Title: Low versus control magnesium in Desulfuromonas (Trichloromonas) acetexigens anode biofilms at the end of the run

Desulfuromonas (Trichloromonas) acetexigens is an electroactive bacterium that oxidizes acetate and delivers electrons to anodes through multiheme cytochromes and outer membrane conduits. Magnesium stabilizes ribosomes, membranes and the cell envelope, and this species needs unusually high levels of it. Biofilms grown on carbon felt anodes in reduced-magnesium medium were compared with control-medium biofilms at the end of the run.

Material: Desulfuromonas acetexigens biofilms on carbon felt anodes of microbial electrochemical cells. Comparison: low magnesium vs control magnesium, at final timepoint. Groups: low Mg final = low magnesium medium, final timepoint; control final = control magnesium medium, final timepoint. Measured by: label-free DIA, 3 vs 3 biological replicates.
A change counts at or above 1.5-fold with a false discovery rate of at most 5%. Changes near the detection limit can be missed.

Of 2203 proteins tested, 143 were higher and 119 lower in “low Mg final” than in “control final”.

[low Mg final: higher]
gene	protein	factor	consistent replicates	q
adeC	AdeC/AdeK/OprM family multidrug efflux complex outer membrane factor	4x	3/3	0.01
cydB	Cytochrome d ubiquinol oxidase subunit II	3.6x	3/3	0.03
tolQ	Protein TolQ	3.6x	3/3	0.01
FL622_12535	TPM domain-containing protein	3.6x	3/3	0.02
FL622_16415	YncE family protein	3.4x	3/3	0.04
FL622_00095	UDP-2,3-diacylglucosamine diphosphatase	3.3x	3/3	0.02
FL622_07380	Cytochrome ubiquinol oxidase subunit I	3.3x	3/3	0.01
FL622_11185	Cytochrome C	3.3x	3/3	0.01
FL622_12305	DUF2157 domain-containing protein	3.2x	3/3	0.05
mlaD	Outer membrane lipid asymmetry maintenance protein MlaD	3.2x	3/3	0.01
FL622_12670	Cytochrome b	3.2x	3/3	0.02
FL622_00935	Efflux pump membrane transporter	3.1x	3/3	0.01
FL622_13275	Fumarate reductase/succinate dehydrogenase flavoprotein subunit	3x	3/3	0.01
FL622_15710	Cation acetate symporter	3x	3/3	0.01
uppP	Undecaprenyl-diphosphatase	3x	3/3	0.01
FL622_01705	DmsE family decaheme c-type cytochrome	3x	3/3	0.01
FL622_01700	MtrB/PioB family outer membrane beta-barrel protein	3x	3/3	0.02
FL622_05225	TetR/AcrR family transcriptional regulator	3x	3/3	0.01
FL622_10145	DUF2232 domain-containing protein	3x	3/3	0.01
mntP	Putative manganese efflux pump MntP	2.9x	3/3	0.01
FL622_09515	Energy-coupling factor transporter transmembrane protein EcfT	2.9x	3/3	0.03
FL622_00900	ATP-binding cassette domain-containing protein	2.9x	3/3	0.01
hybB	Ni/Fe-hydrogenase cytochrome b subunit	2.8x	3/3	0.03
FL622_07735	Phospholipase A1	2.8x	3/3	0.03
FL622_13750	Carbon starvation protein A	2.8x	3/3	0.01
FL622_04905	DUF2062 domain-containing protein	2.8x	3/3	0.01
FL622_16280	Hydrogenase	2.8x	3/3	0.01
FL622_02265	Lipoprotein	2.7x	3/3	0.01
FL622_07065	TonB-dependent receptor	2.7x	3/3	0.01
yajC	Sec translocon accessory complex subunit YajC	2.7x	3/3	0.02
FL622_04150	TIGR03016 family PEP-CTERM system-associated outer membrane protein	2.7x	3/3	0.02
FL622_00665	Formate/nitrite transporter family protein	2.7x	3/3	0.01
prsK	histidine kinase	2.7x	3/3	0.01
FL622_01710	MCE family protein	2.7x	3/3	0.02
FL622_12580	ABC transporter permease	2.7x	3/3	0.02
FL622_04370	CAAX prenyl protease-related protein	2.7x	3/3	0.01
FL622_00780	ABC transporter permease	2.6x	3/3	0.01
FL622_08965	LemA family protein	2.6x	3/3	0.03
FL622_09045	NADH-quinone oxidoreductase subunit M	2.6x	3/3	0.02
FL622_00355	MFS transporter	2.6x	3/3	0.02
nuoL	NADH-quinone oxidoreductase subunit L	2.6x	3/3	0.01
FL622_01800	Efflux RND transporter permease subunit	2.6x	3/3	0.01
FL622_07475	Chemotaxis protein	2.5x	3/3	0.02
FL622_12530	TPM domain-containing protein	2.5x	3/3	0.01
FL622_09880	Porin	2.5x	3/3	0.01
FL622_12915	DUF3185 family protein	2.4x	3/3	0.02
FL622_03600	DUF3365 domain-containing protein	2.4x	3/3	0.01
cysZ	Sulfate transporter CysZ	2.4x	3/3	0.01
atpH	ATP synthase subunit delta	2.4x	3/3	0.02
FL622_10370	TRAP transporter fused permease subunit	2.4x	3/3	0.03
FL622_00905	ABC transporter permease	2.4x	3/3	0.03
FL622_11985	Permease	2.4x	3/3	0.04
FL622_12475	DUF4136 domain-containing protein	2.4x	3/3	0.04
FL622_08095	NusG domain II-containing protein	2.4x	3/3	0.04
FL622_10930	Menaquinol oxidoreductase	2.4x	3/3	0.02
mtgA	Biosynthetic peptidoglycan transglycosylase	2.3x	3/3	0.04
corA	Magnesium transport protein CorA	2.3x	3/3	0.01
rseP	Zinc metalloprotease	2.3x	3/3	0.02
FL622_10470	TerC family protein	2.3x	3/3	0.01
FL622_13560	4Fe-4S dicluster domain-containing protein	2.3x	3/3	0.04
FL622_05715	AI-2E family transporter	2.3x	3/3	0.04
hybA	Hydrogenase 2 operon protein HybA	2.3x	3/3	0.03
atpB	ATP synthase subunit a	2.3x	3/3	0.04
FL622_09710	TonB-dependent receptor	2.3x	3/3	0.02
lgt	Phosphatidylglycerol--prolipoprotein diacylglyceryl transferase	2.3x	3/3	0.01
murJ	Probable lipid II flippase MurJ	2.3x	3/3	0.02
FL622_12550	Lysozyme inhibitor	2.3x	3/3	0.02
FL622_16615	BCCT family transporter	2.3x	3/3	0.04
FL622_10925	HAMP domain-containing protein	2.2x	3/3	0.01
FL622_16275	Oxidoreductase	2.2x	3/3	0.01
FL622_01060	Site-2 protease family protein	2.2x	3/3	0.02
FL622_16135	Monovalent cation/H+ antiporter subunit D family protein	2.2x	3/3	0.02
FL622_05600	Putative baseplate assembly protein	2.2x	3/3	0.03
FL622_13480	HAMP domain-containing protein	2.2x	3/3	0.01
hppA	Putative K(+)-stimulated pyrophosphate-energized sodium pump	2.2x	3/3	0.02
FL622_13310	TonB-dependent receptor plug domain-containing protein	2.2x	3/3	0.02
FL622_01980	Uncharacterized protein	2.2x	3/3	0.04
FL622_03420	DUF3373 domain-containing protein	2.2x	3/3	0.02
FL622_02235	Cation transporter	2.2x	3/3	0.01
FL622_04460	TIGR03013 family PEP-CTERM/XrtA system glycosyltransferase	2.2x	3/3	0.02
nqrC	Na(+)-translocating NADH-quinone reductase subunit C	2.1x	3/3	0.03
FL622_16690	HAD-IC family P-type ATPase	2.1x	3/3	0.02
mraZ	Transcriptional regulator MraZ	2.1x	3/3	0.02
FL622_13260	L,D-transpeptidase family protein	2.1x	3/3	0.04
atpF	ATP synthase subunit b	2.1x	3/3	0.02
FL622_10900	Potassium transporter TrkA	2.1x	3/3	0.01
FL622_11190	NapC/NirT cytochrome c N-terminal domain-containing protein	2.1x	3/3	0.01
FL622_16700	ABC transporter permease	2.1x	3/3	0.03
FL622_02145	DUF1795 domain-containing protein	2.1x	3/3	0.01
FL622_07565	GerMN domain-containing protein	2.1x	3/3	0.02
FL622_12195	(Fe-S)-binding protein	2.1x	3/3	0.01
FL622_11740	histidine kinase	2.1x	3/3	0.02
plsX	Phosphate acyltransferase	2.1x	3/3	0.02
FL622_12310	DUF4824 family protein	2.1x	3/3	0.03
FL622_06325	SLC13 family permease	2.1x	3/3	0.01
rmuC	DNA recombination protein RmuC	2.1x	3/3	0.02
FL622_12985	Cytochrome c biogenesis protein ResB	2x	3/3	0.03
FL622_15085	FtsX-like permease family protein	2x	3/3	0.03
FL622_15425	GRAM domain-containing protein	2x	3/3	0.02
FL622_11240	Arsenic resistance protein	2x	3/3	0.01
FL622_05215	Efflux RND transporter permease subunit	2x	3/3	0.01
FL622_12155	ATP-binding cassette domain-containing protein	2x	3/3	0.01
FL622_16075	Uncharacterized protein	2x	3/3	0.02
FL622_08310	RDD domain-containing protein	2x	3/3	0.04
FL622_00915	ABC transporter permease	2x	3/3	0.04
nuoH	NADH-quinone oxidoreductase subunit H	2x	3/3	0.02
secF	Protein-export membrane protein SecF	1.9x	3/3	0.03
gspI	Type II secretion system protein I	1.9x	3/3	0.03
FL622_00375	NfeD family protein	1.9x	3/3	0.05
FL622_13075	Type II secretion system protein	1.9x	3/3	0.03
FL622_06980	YncE family protein	1.9x	3/3	0.02
FL622_05720	NlpC/P60 domain-containing protein	1.9x	3/3	0.03
FL622_11125	TonB-dependent receptor	1.9x	3/3	0.04
FL622_00890	Membrane integrity-associated transporter subunit PqiC	1.9x	3/3	0.03
FL622_04580	Polysaccharide deacetylase	1.9x	3/3	0.02
FL622_12835	Cytochrome c biogenesis protein ResB	1.8x	3/3	0.03
FL622_02650	CreA family protein	1.8x	3/3	0.04
mraY	Phospho-N-acetylmuramoyl-pentapeptide-transferase	1.8x	3/3	0.02
FL622_10910	Uncharacterized protein	1.8x	3/3	0.01
FL622_13085	Type 4a pilus biogenesis protein PilO	1.8x	3/3	0.02
FL622_11755	Glycosyltransferase	1.8x	3/3	0.03
FL622_16620	UPF0316 protein FL622_16620	1.8x	3/3	0.02
secY	Protein translocase subunit SecY	1.8x	3/3	0.04
FL622_13635	histidine kinase	1.8x	3/3	0.05
FL622_07835	MATE family efflux transporter	1.8x	3/3	0.04
hflK	Protein HflK	1.8x	3/3	0.03
FL622_04775	Acyl-CoA thioesterase	1.8x	3/3	0.04
lnt	Apolipoprotein N-acyltransferase	1.8x	3/3	0.03
FL622_16540	PH domain-containing protein	1.8x	3/3	0.03
hflC	Protein HflC	1.8x	3/3	0.04
FL622_00370	SPFH/Band 7/PHB domain protein	1.7x	3/3	0.03
FL622_00335	Hsp70 family protein	1.7x	3/3	0.04
FL622_14620	Diguanylate cyclase	1.7x	3/3	0.02
FL622_00840	DUF808 domain-containing protein	1.7x	3/3	0.04
FL622_13520	SRPBCC family protein	1.7x	3/3	0.05
FL622_05035	Mercuric reductase	1.7x	3/3	0.04
FL622_01950	Phosphate transporter	1.7x	3/3	0.04
FL622_10090	AarF/ABC1/UbiB kinase family protein	1.7x	3/3	0.03
FL622_07950	Chloride channel protein	1.7x	3/3	0.03
FL622_06115	ABC transporter ATP-binding protein	1.6x	3/3	0.03
FL622_05295	O-acetylhomoserine aminocarboxypropyltransferase/cysteine synthase	1.6x	3/3	0.04
psd	Phosphatidylserine decarboxylase proenzyme	1.6x	3/3	0.04
FL622_02540	Glycine zipper family protein	1.6x	3/3	0.04

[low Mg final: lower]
gene name	protein name	factor	consistent replicates	q
FL622_10395	DUF5666 domain-containing protein	13x	3/3	0.01
FL622_07725	PDZ domain-containing protein	6.7x	3/3	0.008
FL622_07325	Flagellar hook-associated protein 2	6.6x	3/3	0.006
FL622_15715	Sugar phosphate isomerase/epimerase	5.1x	3/3	0.01
FL622_01790	Cytochrome c3 family protein	4.9x	3/3	0.03
efp	Elongation factor P	4.8x	3/3	0.006
FL622_00955	Bacteriohemerythrin	4.8x	2/2	0.02
FL622_07125	HAMP domain-containing protein	4.3x	3/3	0.01
asnS	Asparagine--tRNA ligase	4.1x	3/3	0.006
pilM	Type IV pilus assembly protein PilM	4x	3/3	0.006
flgM	Negative regulator of flagellin synthesis	3.7x	3/3	0.01
FL622_03090	Flagellar hook protein FlgE	3.7x	3/3	0.03
rplJ	50S ribosomal protein L10	3.7x	3/3	0.01
FL622_10245	ABC-type glycine betaine transport system substrate-binding domain-containing protein	3.7x	3/3	0.006
FL622_07120	Chemotaxis protein CheW	3.7x	3/3	0.04
FL622_05990	dTDP-glucose 4,6-dehydratase	3.7x	3/3	0.006
cheB	Protein-glutamate methylesterase/protein-glutamine glutaminase	3.6x	3/3	0.02
dnaK	Chaperone protein DnaK	3.5x	3/3	0.01
FL622_11765	cysteine desulfurase	3.5x	2/2	0.01
hisD	Histidinol dehydrogenase	3.5x	3/3	0.006
FL622_08745	Flagellar assembly protein T N-terminal domain-containing protein	3.3x	3/3	0.007
FL622_11960	Acetyl-CoA hydrolase	3.3x	3/3	0.02
FL622_15985	ParA family protein	3.3x	3/3	0.02
FL622_04850	Restriction endonuclease subunit S	3.2x	2/2	0.04
FL622_04670	mannose-1-phosphate guanylyltransferase	3.2x	3/3	0.01
FL622_04415	UDP glycosyltransferase	3.2x	3/3	0.01
FL622_07730	HAMP domain-containing protein	3.2x	3/3	0.04
FL622_04255	ComEA family DNA-binding protein	3.1x	3/3	0.04
FL622_13820	Carbonic anhydrase	3x	3/3	0.01
FL622_04265	SPOR domain-containing protein	3x	3/3	0.01
nusG	Transcription termination/antitermination protein NusG	2.8x	3/3	0.03
FL622_01825	AMIN domain-containing protein	2.7x	3/3	0.01
FL622_14875	Response regulator	2.7x	3/3	0.01
carA	Carbamoyl-phosphate synthase small chain	2.7x	3/3	0.01
FL622_14900	histidine kinase	2.6x	3/3	0.04
FL622_03595	CoA pyrophosphatase	2.6x	3/3	0.02
FL622_00600	HD domain-containing protein	2.6x	3/3	0.02
FL622_11480	Ferritin	2.5x	3/3	0.01
FL622_03160	FliA/WhiG family RNA polymerase sigma factor	2.5x	3/3	0.02
FL622_07370	Cold-shock protein	2.5x	3/3	0.05
FL622_16495	Four helix bundle protein	2.5x	3/3	0.03
groES	Co-chaperonin GroES	2.5x	3/3	0.01
FL622_03110	Flagellar motor switch protein FliM	2.5x	3/3	0.02
prmA	Ribosomal protein L11 methyltransferase	2.5x	3/3	0.02
tuf	Elongation factor Tu	2.5x	3/3	0.01
recA	Protein RecA	2.5x	3/3	0.01
FL622_07105	Response regulator	2.4x	3/3	0.01
rpsH	30S ribosomal protein S8	2.4x	3/3	0.04
tig	Trigger factor	2.4x	3/3	0.02
purD	Phosphoribosylamine--glycine ligase	2.4x	3/3	0.01
hemE	Uroporphyrinogen decarboxylase	2.4x	3/3	0.01
FL622_10870	Methyl-accepting chemotaxis protein	2.3x	3/3	0.02
pyrR	Bifunctional protein PyrR	2.3x	3/3	0.02
groL	Chaperonin GroEL	2.3x	3/3	0.02
flgA	Flagellar basal body P-ring formation protein FlgA	2.3x	3/3	0.04
FL622_04915	PhoH family protein	2.3x	3/3	0.02
fliF	Flagellar M-ring protein	2.3x	3/3	0.04
FL622_06675	site-specific DNA-methyltransferase (adenine-specific)	2.2x	3/3	0.04
pcm	Protein-L-isoaspartate O-methyltransferase	2.2x	3/3	0.01
thiD	Thiamine-phosphate synthase	2.2x	3/3	0.04
FL622_06250	Threonine synthase	2.2x	3/3	0.02
FL622_11220	Tail-specific protease	2.2x	3/3	0.01
FL622_09340	DUF3597 domain-containing protein	2.2x	3/3	0.02
FL622_13005	HDOD domain-containing protein	2.2x	3/3	0.05
FL622_13120	6-bladed beta-propeller	2.1x	3/3	0.02
prs	Ribose-phosphate pyrophosphokinase	2.1x	3/3	0.03
hemH	Ferrochelatase	2.1x	3/3	0.02
FL622_03025	Tetratricopeptide repeat protein	2.1x	3/3	0.02
FL622_01960	histidine kinase	2.1x	3/3	0.02
lpxD	UDP-3-O-acylglucosamine N-acyltransferase	2.1x	3/3	0.02
FL622_01520	Phenylacetate-coenzyme A ligase	2.1x	3/3	0.02
tyrS	Tyrosine--tRNA ligase	2.1x	3/3	0.04
FL622_08055	Helix-turn-helix domain-containing protein	2.1x	3/3	0.04
FL622_13450	L,D-transpeptidase family protein	2.1x	3/3	0.03
FL622_01200	Response regulator	2.1x	3/3	0.03
flhF	Flagellar biosynthesis protein FlhF	2.1x	3/3	0.05
FL622_07115	histidine kinase	2.1x	3/3	0.04
FL622_07855	dTTP/UTP pyrophosphatase	2x	3/3	0.04
FL622_04675	Phosphomannomutase	2x	3/3	0.01
purM	Phosphoribosylformylglycinamidine cyclo-ligase	2x	3/3	0.02
FL622_07570	Methionine synthase	2x	3/3	0.02
nadA	Quinolinate synthase	2x	3/3	0.04
argB	Acetylglutamate kinase	2x	3/3	0.02
FL622_05205	Type I polyketide synthase	1.9x	3/3	0.02
FL622_15530	Pyruvate, phosphate dikinase	1.9x	3/3	0.02
nifJ	Pyruvate:ferredoxin (Flavodoxin) oxidoreductase	1.9x	3/3	0.03
hslV	ATP-dependent protease subunit HslV	1.9x	3/3	0.05
FL622_06025	Deoxyhypusine synthase	1.9x	3/3	0.02
FL622_09805	Radical SAM protein	1.9x	3/3	0.04
csrA	Translational regulator CsrA	1.8x	3/3	0.04
purH	Bifunctional purine biosynthesis protein PurH	1.8x	3/3	0.03
FL622_15755	HEAT repeat domain-containing protein	1.8x	3/3	0.05
FL622_07590	Sigma-54-dependent Fis family transcriptional regulator	1.8x	3/3	0.02
FL622_11785	Toll/interleukin-1 receptor domain-containing protein	1.8x	3/3	0.04
prfC	Peptide chain release factor 3	1.8x	3/3	0.03
FL622_14245	Ketoacyl-ACP synthase III	1.8x	3/3	0.02
glyS	Glycine--tRNA ligase beta subunit	1.8x	3/3	0.02
glmS	Glutamine--fructose-6-phosphate aminotransferase [isomerizing]	1.8x	3/3	0.03
FL622_08670	DUF169 domain-containing protein	1.7x	3/3	0.04
gatB	Aspartyl/glutamyl-tRNA(Asn/Gln) amidotransferase subunit B	1.7x	3/3	0.02
FL622_08430	Putative pyruvate, phosphate dikinase regulatory protein	1.7x	3/3	0.02
rny	Ribonuclease Y	1.7x	3/3	0.04
FL622_07235	Acylneuraminate cytidylyltransferase	1.7x	3/3	0.05
panB	3-methyl-2-oxobutanoate hydroxymethyltransferase	1.7x	3/3	0.03
FL622_01695	ABC transporter substrate-binding protein	1.7x	3/3	0.05
glyA	Serine hydroxymethyltransferase	1.7x	3/3	0.03
ptsP	phosphoenolpyruvate--protein phosphotransferase	1.7x	3/3	0.03
FL622_09160	Methyl-accepting transducer domain-containing protein	1.7x	3/3	0.05
murC	UDP-N-acetylmuramate--L-alanine ligase	1.7x	3/3	0.04
glmM	Phosphoglucosamine mutase	1.7x	3/3	0.05
thiC	Phosphomethylpyrimidine synthase	1.7x	3/3	0.05
FL622_08770	Beta-ketoacyl-[acyl-carrier-protein] synthase family protein	1.6x	3/3	0.04
nnrE	Bifunctional NAD(P)H-hydrate repair enzyme	1.6x	3/3	0.03
hprK	HPr kinase/phosphorylase	1.6x	3/3	0.04
FL622_13320	HDOD domain-containing protein	1.6x	3/3	0.04
FL622_06000	Nucleotide sugar dehydrogenase	1.6x	3/3	0.05
serS	Serine--tRNA ligase	1.6x	3/3	0.04
glmU	Bifunctional protein GlmU	1.6x	3/3	0.04
FL622_03395	Molybdopterin molybdenumtransferase	1.6x	3/3	0.04

Motility and chemotaxis proteins are lower under low magnesium, including the flagellar hook protein FlgE, FlgM, CheW, CheB and PilM, and so are the chaperones DnaK and GroES. Proteins that rise include both subunits of cytochrome bd ubiquinol oxidase, an MtrB-like outer membrane barrel with its neighbouring decaheme cytochrome, several efflux components and proteins of outer membrane maintenance such as MlaD and TolQ.